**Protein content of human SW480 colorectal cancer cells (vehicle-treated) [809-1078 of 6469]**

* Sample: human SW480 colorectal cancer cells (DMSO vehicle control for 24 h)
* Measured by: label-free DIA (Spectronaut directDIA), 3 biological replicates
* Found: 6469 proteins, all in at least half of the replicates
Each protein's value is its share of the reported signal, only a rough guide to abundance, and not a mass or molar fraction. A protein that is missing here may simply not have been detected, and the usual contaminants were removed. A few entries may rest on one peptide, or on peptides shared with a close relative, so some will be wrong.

* RRP1B, Ribosomal RNA processing protein 1 homolog B [Q14684]; 0.02%
* CHD4, Chromodomain-helicase-DNA-binding protein 4 [Q14839]; 0.02%
* RFC2, Replication factor C subunit 2 [P35250]; 0.02%
* S100A10, Protein S100-A10 [P60903]; 0.02%
* H1-10, Histone H1.10 [Q92522]; 0.02%
* ABHD14B, Putative protein-lysine deacylase ABHD14B [Q96IU4]; 0.02%
* MAD2L1, Mitotic spindle assembly checkpoint protein MAD2A [Q13257]; 0.02%
* EEF1E1, Eukaryotic translation elongation factor 1 epsilon-1 [O43324]; 0.02%
* NOLC1, Nucleolar and coiled-body phosphoprotein 1 [Q14978]; 0.02%
* RBM39, RNA-binding protein 39 [Q14498]; 0.02%
* HLA-C, HLA class I histocompatibility antigen, C alpha chain [P10321]; 0.02%
* RRM1, Ribonucleoside-diphosphate reductase large subunit [P23921]; 0.019%
* SEMA4C, Semaphorin-4C [Q9C0C4]; 0.019%
* USP39, Ubiquitin carboxyl-terminal hydrolase 39 [Q53GS9]; 0.019%
* RANBP2, E3 SUMO-protein ligase RanBP2 [P49792]; 0.019%
* TWF2, Twinfilin-2 [Q6IBS0]; 0.019%
* HCFC1, Host cell factor 1 [P51610]; 0.019%
* EEF1A2, Elongation factor 1-alpha 2 [Q05639]; 0.019%
* MRPS23, Small ribosomal subunit protein mS23 [Q9Y3D9]; 0.019%
* GTF2I, General transcription factor II-I [P78347]; 0.019%
* DDX42, ATP-dependent RNA helicase DDX42 [Q86XP3]; 0.019%
* PMPCB, Mitochondrial-processing peptidase subunit beta [O75439]; 0.019%
* NDUFS1, NADH-ubiquinone oxidoreductase 75 kDa subunit, mitochondrial [P28331]; 0.019%
* SARNP, SAP domain-containing ribonucleoprotein [P82979]; 0.019%
* CLUH, Clustered mitochondria protein homolog [A0A494C0R8]; 0.019%
* CCNL1, Cyclin-L1 [Q9UK58]; 0.019%
* UGGT1, UDP-glucose:glycoprotein glucosyltransferase 1 [Q9NYU2]; 0.019%
* MT-CO2, Cytochrome c oxidase subunit 2 [P00403]; 0.019%
* GET3, ATPase GET3 [O43681]; 0.019%
* PRPS1, Ribose-phosphate pyrophosphokinase 1 [P60891]; 0.019%
* ACOT9, Acyl-coenzyme A thioesterase 9, mitochondrial [Q9Y305]; 0.019%
* HP1BP3, Heterochromatin protein 1-binding protein 3 [Q5SSJ5]; 0.019%
* GMPS, GMP synthase [glutamine-hydrolyzing] [P49915]; 0.019%
* DNAJC3, DnaJ homolog subfamily C member 3 [Q13217]; 0.019%
* HNRNPDL, Heterogeneous nuclear ribonucleoprotein D-like [O14979]; 0.019%
* IDE, Insulin-degrading enzyme [A0A3B3ISG5]; 0.019%
* NOP58, Nucleolar protein 58 [Q9Y2X3]; 0.019%
* USP14, Ubiquitin carboxyl-terminal hydrolase 14 [P54578]; 0.019%
* CD81, CD81 antigen [P60033]; 0.019%
* TIMM50, Mitochondrial import inner membrane translocase subunit TIM50 [Q3ZCQ8]; 0.019%
* SLC12A2, Solute carrier family 12 member 2 [P55011]; 0.019%
* DLG1, Disks large homolog 1 [Q12959]; 0.019%
* ATP5PO, ATP synthase peripheral stalk subunit OSCP, mitochondrial [P48047]; 0.019%
* FKBP2, Peptidyl-prolyl cis-trans isomerase FKBP2 [P26885]; 0.019%
* PPP1CB, Serine/threonine-protein phosphatase PP1-beta catalytic subunit [P62140]; 0.019%
* RAB35, Ras-related protein Rab-35 [Q15286]; 0.019%
* ARGLU1, Arginine and glutamate-rich protein 1 [Q9NWB6]; 0.019%
* ACIN1, Apoptotic chromatin condensation inducer in the nucleus [S4R3H4]; 0.018%
* PPP2CA, Serine/threonine-protein phosphatase 2A catalytic subunit alpha isoform [P67775]; 0.018%
* LMAN2, Vesicular integral-membrane protein VIP36 [Q12907]; 0.018%
* UQCRC2, Cytochrome b-c1 complex subunit 2, mitochondrial [P22695]; 0.018%
* ARPC2, Actin-related protein 2/3 complex subunit 2 [O15144]; 0.018%
* SF3B6, Splicing factor 3B subunit 6 [Q9Y3B4]; 0.018%
* NAPA, Alpha-soluble NSF attachment protein [P54920]; 0.018%
* SEC11A, Signal peptidase complex catalytic subunit SEC11A [P67812]; 0.018%
* ILF2, Interleukin enhancer-binding factor 2 [Q12905]; 0.018%
* RPL32, Large ribosomal subunit protein eL32 [P62910]; 0.018%
* SWAP70, Switch-associated protein 70 [Q9UH65]; 0.018%
* HSD17B10, 3-hydroxyacyl-CoA dehydrogenase type-2 [Q99714]; 0.018%
* DCXR, L-xylulose reductase [Q7Z4W1]; 0.018%
* EWSR1, RNA-binding protein EWS [Q01844]; 0.018%
* RAB2A, Ras-related protein Rab-2A [P61019]; 0.018%
* AK3, GTP:AMP phosphotransferase AK3, mitochondrial [Q9UIJ7]; 0.018%
* EIF2S3, Eukaryotic translation initiation factor 2 subunit 3 [P41091]; 0.018%
* SRRM2, Serine/arginine repetitive matrix protein 2 [Q9UQ35]; 0.018%
* CAPN2, Calpain-2 catalytic subunit [P17655]; 0.018%
* PACSIN2, Protein kinase C and casein kinase substrate in neurons protein 2 [Q9UNF0]; 0.018%
* NHERF1, Na(+)/H(+) exchange regulatory cofactor NHE-RF1 [O14745]; 0.018%
* DYNC1LI2, Cytoplasmic dynein 1 light intermediate chain 2 [O43237]; 0.018%
* TM9SF4, Transmembrane 9 superfamily member 4 [Q92544]; 0.018%
* PSMD5, 26S proteasome non-ATPase regulatory subunit 5 [Q16401]; 0.018%
* DAZAP1, DAZ-associated protein 1 [Q96EP5]; 0.018%
* MSI2, RNA-binding protein Musashi homolog 2 [Q96DH6]; 0.018%
* EHD4, EH domain-containing protein 4 [Q9H223]; 0.018%
* RPL19, Large ribosomal subunit protein eL19 [P84098]; 0.018%
* ARHGAP1, Rho GTPase-activating protein 1 [Q07960]; 0.018%
* NAT10, RNA cytidine acetyltransferase [Q9H0A0]; 0.018%
* OSBPL8, Oxysterol-binding protein-related protein 8 [Q9BZF1]; 0.018%
* GRB2, Growth factor receptor-bound protein 2 [P62993]; 0.018%
* MAGT1, Dolichyl-diphosphooligosaccharide--protein glycosyltransferase subunit MAGT1 [Q9H0U3]; 0.018%
* PDCD10, Programmed cell death protein 10 [Q9BUL8]; 0.018%
* HNRNPUL2, Heterogeneous nuclear ribonucleoprotein U-like protein 2 [Q1KMD3]; 0.018%
* SERPINB1, Leukocyte elastase inhibitor [P30740]; 0.018%
* SF3A2, Splicing factor 3A subunit 2 [Q15428]; 0.018%
* KARS1, Lysine--tRNA ligase [Q15046]; 0.018%
* NUMA1, Nuclear mitotic apparatus protein 1 [Q14980]; 0.018%
* TST, Thiosulfate sulfurtransferase [Q16762]; 0.017%
* ACAA2, 3-ketoacyl-CoA thiolase, mitochondrial [P42765]; 0.017%
* CUL5, Cullin-5 [Q93034]; 0.017%
* GRWD1, Glutamate-rich WD repeat-containing protein 1 [Q9BQ67]; 0.017%
* PSMB3, Proteasome subunit beta type-3 [P49720]; 0.017%
* PRDX4, Peroxiredoxin-4 [Q13162]; 0.017%
* ABCF1, ATP-binding cassette sub-family F member 1 [Q8NE71]; 0.017%
* RRM2, Ribonucleoside-diphosphate reductase subunit M2 [P31350]; 0.017%
* GALNT2, Polypeptide N-acetylgalactosaminyltransferase 2 [Q10471]; 0.017%
* HPCAL1, Hippocalcin-like protein 1 [P37235]; 0.017%
* MLEC, Malectin [Q14165]; 0.017%
* NDUFB11, NADH dehydrogenase [ubiquinone] 1 beta subcomplex subunit 11, mitochondrial [Q9NX14]; 0.017%
* TBRG4, FAST kinase domain-containing protein 4 [Q969Z0]; 0.017%
* MAGOHB, Protein mago nashi homolog 2 [Q96A72]; 0.017%
* BOLA2, BolA-like protein 2 [Q9H3K6]; 0.017%
* HK1, Hexokinase-1 [P19367]; 0.017%
* DLAT, Dihydrolipoyllysine-residue acetyltransferase component of pyruvate dehydrogenase complex, mitochondrial [P10515]; 0.017%
* LYPLA1, Acyl-protein thioesterase 1 [O75608]; 0.017%
* ZNF66, Zinc finger protein 66 [Q6ZN08]; 0.017%
* PRKRA, Interferon-inducible double-stranded RNA-dependent protein kinase activator A [O75569]; 0.017%
* SEC22B, Vesicle-trafficking protein SEC22b [O75396]; 0.017%
* SCARB2, Lysosome membrane protein 2 [Q14108]; 0.017%
* ADSS2, Adenylosuccinate synthetase isozyme 2 [P30520]; 0.017%
* ACTR1A, Alpha-centractin [P61163]; 0.017%
* TRIM25, E3 ubiquitin/ISG15 ligase TRIM25 [Q14258]; 0.017%
* BTF3L4, Transcription factor BTF3 homolog 4 [Q96K17]; 0.017%
* NDUFS3, NADH dehydrogenase [ubiquinone] iron-sulfur protein 3, mitochondrial [O75489]; 0.017%
* MOGS, Mannosyl-oligosaccharide glucosidase [Q13724]; 0.017%
* PRPS2, Ribose-phosphate pyrophosphokinase 2 [P11908]; 0.017%
* POR, NADPH--cytochrome P450 reductase [P16435]; 0.017%
* ADRM1, Proteasomal ubiquitin receptor ADRM1 [Q16186]; 0.017%
* PPP1R7, Protein phosphatase 1 regulatory subunit 7 [Q15435]; 0.017%
* A0A1W2PNV4, Actin-related protein 2/3 complex subunit 1A; 0.017%
* PSIP1, PC4 and SFRS1-interacting protein [O75475]; 0.017%
* SNRPA, U1 small nuclear ribonucleoprotein A [P09012]; 0.017%
* ATOX1, Copper transport protein ATOX1 [O00244]; 0.017%
* ALDH1A3, Retinaldehyde dehydrogenase 3 [P47895]; 0.017%
* SEC61A1, Protein transport protein Sec61 subunit alpha isoform 1 [P61619]; 0.017%
* SARS1, Serine--tRNA ligase, cytoplasmic [P49591]; 0.017%
* DNAJC9, DnaJ homolog subfamily C member 9 [Q8WXX5]; 0.017%
* SEPTIN11, Septin-11 [Q9NVA2]; 0.017%
* CYB5R3, NADH-cytochrome b5 reductase 3 [P00387]; 0.017%
* ERO1A, ERO1-like protein alpha [Q96HE7]; 0.017%
* DIS3, Exosome complex exonuclease RRP44 [Q9Y2L1]; 0.017%
* GPD2, Glycerol-3-phosphate dehydrogenase, mitochondrial [P43304]; 0.017%
* CSTB, Cystatin-B [P04080]; 0.017%
* TAX1BP3, Tax1-binding protein 3 [O14907]; 0.017%
* LRRC47, Leucine-rich repeat-containing protein 47 [Q8N1G4]; 0.017%
* CALD1, Caldesmon [Q05682]; 0.017%
* MRPL21, Large ribosomal subunit protein bL21m [Q7Z2W9]; 0.017%
* GAPVD1, GTPase-activating protein and VPS9 domain-containing protein 1 [Q14C86]; 0.017%
* PDE12, 2',5'-phosphodiesterase 12 [Q6L8Q7]; 0.016%
* HTATIP2, Protein HTATIP2 [Q9BUP3]; 0.016%
* DDX47, Probable ATP-dependent RNA helicase DDX47 [Q9H0S4]; 0.016%
* PSMD12, 26S proteasome non-ATPase regulatory subunit 12 [O00232]; 0.016%
* NOC2L, Nucleolar complex protein 2 homolog [Q9Y3T9]; 0.016%
* PRMT5, Protein arginine N-methyltransferase 5 [O14744]; 0.016%
* TIA1, Cytotoxic granule associated RNA binding protein TIA1 [P31483]; 0.016%
* CUL4B, Cullin-4B [Q13620]; 0.016%
* BAG6, Large proline-rich protein BAG6 [P46379]; 0.016%
* EPB41L2, Band 4.1-like protein 2 [O43491]; 0.016%
* SF3B1, Splicing factor 3B subunit 1 [O75533]; 0.016%
* FKBP11, Peptidyl-prolyl cis-trans isomerase FKBP11 [Q9NYL4]; 0.016%
* ARL6IP5, PRA1 family protein 3 [O75915]; 0.016%
* CSDE1, Cold shock domain-containing protein E1 [O75534]; 0.016%
* CPNE3, Copine-3 [O75131]; 0.016%
* SUCLG2, Succinate--CoA ligase [GDP-forming] subunit beta, mitochondrial [Q96I99]; 0.016%
* OCIAD1, OCIA domain-containing protein 1 [Q9NX40]; 0.016%
* WDR77, Methylosome protein WDR77 [Q9BQA1]; 0.016%
* PQBP1, Polyglutamine-binding protein 1 [O60828]; 0.016%
* ADSL, Adenylosuccinate lyase [P30566]; 0.016%
* NDUFB10, NADH dehydrogenase [ubiquinone] 1 beta subcomplex subunit 10 [O96000]; 0.016%
* THOC6, THO complex subunit 6 [Q86W42]; 0.016%
* VARS1, Valine--tRNA ligase [P26640]; 0.016%
* DPYSL3, Dihydropyrimidinase-related protein 3 [Q14195]; 0.016%
* DCTN1, Dynactin subunit 1 [Q14203]; 0.016%
* IMPA1, Inositol monophosphatase 1 [P29218]; 0.016%
* EDF1, Endothelial differentiation-related factor 1 [O60869]; 0.016%
* RPLP0P6, Putative ribosomal protein uL10-like [Q8NHW5]; 0.016%
* AKR1A1, Aldo-keto reductase family 1 member A1 [P14550]; 0.016%
* HNRNPR, Heterogeneous nuclear ribonucleoprotein R [O43390]; 0.016%
* COLGALT1, Procollagen galactosyltransferase 1 [Q8NBJ5]; 0.016%
* SEC23B, Protein transport protein Sec23B [Q15437]; 0.016%
* GRPEL1, GrpE protein homolog 1, mitochondrial [Q9HAV7]; 0.016%
* CEBPZ, CCAAT/enhancer-binding protein zeta [Q03701]; 0.016%
* SUPT5H, Transcription elongation factor SPT5 [O00267]; 0.016%
* TJP1, Tight junction protein 1 (Zona occludens 1), isoform CRA_e [G5E9E7]; 0.016%
* SMARCA5, SWI/SNF-related matrix-associated actin-dependent regulator of chromatin subfamily A member 5 [O60264]; 0.016%
* TMED7, Transmembrane emp24 domain-containing protein 7 [Q9Y3B3]; 0.016%
* SNX3, Sorting nexin-3 [O60493]; 0.016%
* INTS13, Integrator complex subunit 13 [Q9NVM9]; 0.016%
* UFD1, Ubiquitin recognition factor in ER-associated degradation protein 1 [Q92890]; 0.016%
* PPP1CC, Serine/threonine-protein phosphatase PP1-gamma catalytic subunit [P36873]; 0.015%
* ECH1, Delta(3,5)-Delta(2,4)-dienoyl-CoA isomerase, mitochondrial [Q13011]; 0.015%
* SLC25A4, ADP/ATP translocase 1 [P12235]; 0.015%
* PLIN3, Perilipin-3 [O60664]; 0.015%
* SNRNP40, U5 small nuclear ribonucleoprotein 40 kDa protein [Q96DI7]; 0.015%
* CYP11B2, Cytochrome P450 11B2, mitochondrial [P19099]; 0.015%
* ME1, NADP-dependent malic enzyme [P48163]; 0.015%
* CKAP5, Cytoskeleton-associated protein 5 [Q14008]; 0.015%
* PDLIM4, PDZ and LIM domain protein 4 [P50479]; 0.015%
* ARHGEF18, Rho guanine nucleotide exchange factor 18 [Q6ZSZ5]; 0.015%
* PNPT1, Polyribonucleotide nucleotidyltransferase 1, mitochondrial [Q8TCS8]; 0.015%
* SLC25A1, Tricarboxylate transport protein, mitochondrial [P53007]; 0.015%
* TTLL12, Tubulin--tyrosine ligase-like protein 12 [Q14166]; 0.015%
* NCBP2, Nuclear cap-binding protein subunit 2 [P52298]; 0.015%
* CAST, Calpastatin [P20810]; 0.015%
* PRPF40A, Pre-mRNA-processing factor 40 homolog A [O75400]; 0.015%
* EHD1, EH domain-containing protein 1 [Q9H4M9]; 0.015%
* CORO1B, Coronin-1B [Q9BR76]; 0.015%
* XYLT2, Xylosyltransferase 2 [Q9H1B5]; 0.015%
* DNM2, Dynamin-2 [P50570]; 0.015%
* C11orf98, Uncharacterized protein C11orf98 [E9PRG8]; 0.015%
* SART1, U4/U6.U5 tri-snRNP-associated protein 1 [O43290]; 0.015%
* CLPX, ATP-dependent clpX-like chaperone, mitochondrial [O76031]; 0.015%
* RPS26, Small ribosomal subunit protein eS26 [P62854]; 0.015%
* CSTF2, Cleavage stimulation factor subunit 2 [P33240]; 0.015%
* DCTN3, Dynactin subunit 3 [O75935]; 0.015%
* CNP, 2',3'-cyclic-nucleotide 3'-phosphodiesterase [P09543]; 0.015%
* MRPS28, Small ribosomal subunit protein bS1m [Q9Y2Q9]; 0.015%
* SH3GL1, Endophilin-A2 [Q99961]; 0.015%
* SF3A1, Splicing factor 3A subunit 1 [Q15459]; 0.015%
* NSFL1C, NSFL1 cofactor p47 [Q9UNZ2]; 0.015%
* LANCL1, Glutathione S-transferase LANCL1 [O43813]; 0.015%
* SNX2, Sorting nexin-2 [O60749]; 0.015%
* VAPB, Vesicle-associated membrane protein-associated protein B/C [O95292]; 0.015%
* PPP4R3B, Serine/threonine-protein phosphatase 4 regulatory subunit 3B [Q5MIZ7]; 0.015%
* MMP14, Matrix metalloproteinase-14 [P50281]; 0.015%
* DCTPP1, dCTP pyrophosphatase 1 [Q9H773]; 0.015%
* LAP3, Cytosol aminopeptidase [P28838]; 0.015%
* SLC16A1, Monocarboxylate transporter 1 [P53985]; 0.015%
* NSUN5, 28S rRNA (cytosine-C(5))-methyltransferase [Q96P11]; 0.015%
* CNPY3, Protein canopy homolog 3 [Q9BT09]; 0.015%
* COPG2, Coatomer subunit gamma-2 [Q9UBF2]; 0.015%
* PITPNA, Phosphatidylinositol transfer protein alpha isoform [Q00169]; 0.015%
* HSP90AB2P, Putative heat shock protein HSP 90-beta 2 [Q58FF8]; 0.015%
* SLC7A5, Large neutral amino acids transporter small subunit 1 [Q01650]; 0.015%
* CAPNS1, Calpain small subunit 1 [P04632]; 0.015%
* NPLOC4, Nuclear protein localization protein 4 homolog [Q8TAT6]; 0.015%
* NUP214, Nuclear pore complex protein Nup214 [P35658]; 0.015%
* DNAJC7, DnaJ homolog subfamily C member 7 [Q99615]; 0.014%
* PTPA, Serine/threonine-protein phosphatase 2A activator [Q15257]; 0.014%
* EIF4E, Eukaryotic translation initiation factor 4E [P06730]; 0.014%
* TXNDC12, Thioredoxin domain-containing protein 12 [O95881]; 0.014%
* TFAM, Transcription factor A, mitochondrial [Q00059]; 0.014%
* NUP160, Nuclear pore complex protein Nup160 [Q12769]; 0.014%
* RTF1, RNA polymerase-associated protein RTF1 homolog [Q92541]; 0.014%
* SPRY4, Protein sprouty homolog 4 [Q9C004]; 0.014%
* TCEA1, Transcription elongation factor A protein 1 [P23193]; 0.014%
* SHROOM3, Protein Shroom3 [Q8TF72]; 0.014%
* PFDN1, Prefoldin subunit 1 [O60925]; 0.014%
* ALDH2, Aldehyde dehydrogenase, mitochondrial [P05091]; 0.014%
* ROCK2, Rho-associated protein kinase 2 [O75116]; 0.014%
* SYPL1, Synaptophysin-like protein 1 [Q16563]; 0.014%
* GLO1, Lactoylglutathione lyase [Q04760]; 0.014%
* SSBP1, Single-stranded DNA-binding protein, mitochondrial [Q04837]; 0.014%
* HSPBP1, Hsp70-binding protein 1 [Q9NZL4]; 0.014%
* KRR1, KRR1 small subunit processome component homolog [Q13601]; 0.014%
* GALM, Galactose mutarotase [Q96C23]; 0.014%
* CYFIP1, Cytoplasmic FMR1-interacting protein 1 [Q7L576]; 0.014%
* TPP2, Tripeptidyl-peptidase 2 [P29144]; 0.014%
* ACTL6A, Actin-like protein 6A [O96019]; 0.014%
* HABP2, Factor VII-activating protease [Q14520]; 0.014%
* USP11, Ubiquitin carboxyl-terminal hydrolase 11 [P51784]; 0.014%
* CPSF7, Cleavage and polyadenylation specificity factor subunit 7 [Q8N684]; 0.014%
* ILK, Scaffold protein ILK [Q13418]; 0.014%
* DNAJC8, DnaJ homolog subfamily C member 8 [O75937]; 0.014%
* PARD6B, Partitioning defective 6 homolog beta [Q9BYG5]; 0.014%
* UBR4, E3 ubiquitin-protein ligase UBR4 [Q5T4S7]; 0.014%
* TUBG1, Tubulin gamma-1 chain [P23258]; 0.014%
* PSMD14, 26S proteasome non-ATPase regulatory subunit 14 [O00487]; 0.014%
* IARS2, Isoleucine--tRNA ligase, mitochondrial [Q9NSE4]; 0.014%
* LSM7, U6 snRNA-associated Sm-like protein LSm7 [Q9UK45]; 0.014%
* PDCD5, Programmed cell death protein 5 [O14737]; 0.014%
* DPM1, Dolichol-phosphate mannosyltransferase subunit 1 [O60762]; 0.014%
* ARL2, ADP-ribosylation factor-like protein 2 [P36404]; 0.014%
* PES1, Pescadillo homolog [O00541]; 0.014%
* SRP68, Signal recognition particle subunit SRP68 [Q9UHB9]; 0.014%
* CLINT1, Clathrin interactor 1 [Q14677]; 0.014%
* SYNGR2, Synaptogyrin-2 [O43760]; 0.014%
* DYNC1I2, Cytoplasmic dynein 1 intermediate chain 2 [Q13409]; 0.014%
* RPL36A, Large ribosomal subunit protein eL42 [P83881]; 0.014%
* ATP5F1D, ATP synthase F(1) complex subunit delta, mitochondrial [P30049]; 0.014%
* EXOSC9, Exosome complex component RRP45 [Q06265]; 0.014%